Phospholipid species in human MDA-MB-231 breast cancer control-shRNA cells

MDA-MB-231 is a mesenchymal-like, triple-negative human breast cancer line that expresses high levels of the EMT transcription factor ZEB1. These cells carry a stably transduced control shRNA and serve as the reference for a ZEB1 knockdown line. Phosphatidylcholine (PC), phosphatidylethanolamine (PE), phosphatidylinositol (PI) and their lyso forms (LPC, LPE) were measured by targeted UPLC-MS/MS. In the species names, an underscore means the positions of the two fatty acids on the glycerol backbone were not assigned.

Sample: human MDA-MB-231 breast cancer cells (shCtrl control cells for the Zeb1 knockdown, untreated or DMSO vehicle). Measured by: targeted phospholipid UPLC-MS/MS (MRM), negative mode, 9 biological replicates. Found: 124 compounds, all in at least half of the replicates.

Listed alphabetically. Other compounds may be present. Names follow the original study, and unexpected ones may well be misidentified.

LPC 14:0; LPC 16:0; LPC 16:1; LPC 18:0; LPC 18:1; LPC 18:2; LPC 20:3; LPC 20:4; LPE 14:0.
LPE 16:0; LPE 16:1; LPE 18:1: detected in 7 of 9; LPE 18:2; LPE 20:3; LPE 20:4; LPE 22:5; LPE 22:6: detected in 8 of 9; PC 14:0_16:0.
PC 14:0_16:1; PC 14:0_18:1; PC 14:0_18:2; PC 16:0_16:0; PC 16:0_16:1; PC 16:0_18:1; PC 16:0_18:2; PC 16:0_20:3; PC 16:0_20:4.
PC 16:0_22:2; PC 16:0_22:4; PC 16:0_22:5; PC 16:0_22:6; PC 16:1_16:1; PC 16:1_18:0; PC 16:1_18:1; PC 16:1_20:3; PC 16:1_20:4.
PC 16:1_22:1; PC 16:1_22:4; PC 16:1_22:5; PC 18:0_18:1; PC 18:0_18:2; PC 18:0_20:2; PC 18:0_20:3; PC 18:0_20:4; PC 18:0_22:4.
PC 18:0_22:5; PC 18:0_22:6; PC 18:1_18:1; PC 18:1_18:2; PC 18:1_20:1; PC 18:1_20:3; PC 18:1_20:4; PC 18:1_20:5; PC 18:1_22:4.
PC 18:1_22:5; PC 18:1_22:6; PC 18:2_22:5; PE 14:0_16:0; PE 14:0_18:1; PE 16:0/16:0; PE 16:0_16:1; PE 16:0_18:1; PE 16:0_18:2.
PE 16:0_20:3; PE 16:0_20:4; PE 16:0_22:2; PE 16:0_22:4; PE 16:0_22:5; PE 16:0_22:6; PE 16:1_18:1; PE 16:1_20:3; PE 16:1_22:1.
PE 16:1_22:4; PE 18:0_18:0; PE 18:0_18:1; PE 18:0_20:2; PE 18:0_20:3; PE 18:0_20:4; PE 18:0_22:4; PE 18:0_22:5; PE 18:0_22:6.
PE 18:1/18:1; PE 18:1_18:2; PE 18:1_20:1; PE 18:1_20:3; PE 18:1_20:4; PE 18:1_20:5; PE 18:1_22:4; PE 18:1_22:5; PE 18:1_22:6.
PE 18:2_22:5; PI 14:0_16:0; PI 14:0_18:1; PI 16:0/16:0; PI 16:0_16:1; PI 16:0_18:1; PI 16:0_18:2; PI 16:0_20:3; PI 16:0_20:4.
PI 16:0_22:2: detected in 8 of 9; PI 16:0_22:4; PI 16:0_22:5; PI 16:0_22:6; PI 16:1_18:0; PI 16:1_18:1; PI 16:1_20:3; PI 16:1_20:4; PI 18:0_18:1.
PI 18:0_18:2; PI 18:0_20:2; PI 18:0_20:3; PI 18:0_20:4; PI 18:0_22:4; PI 18:0_22:5; PI 18:0_22:6; PI 18:1_18:1; PI 18:1_18:2.
PI 18:1_20:1; PI 18:1_20:3; PI 18:1_20:4; PI 18:1_20:5; PI 18:1_22:4; PI 18:1_22:5; PI 18:1_22:6.